**LOC100786814 – S-formylglutathione hydrolase in Glycine max**

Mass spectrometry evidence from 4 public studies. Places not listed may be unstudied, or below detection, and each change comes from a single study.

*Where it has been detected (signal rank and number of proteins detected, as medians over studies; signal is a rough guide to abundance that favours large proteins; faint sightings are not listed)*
  leaf: no. 510 of 7200 (1 study)
  alternative protein food: no. 410 of 4300 (1 study)
  radicle: no. 900 of 3100 (1 study)
  root: no. 3600 of 5500 (1 study)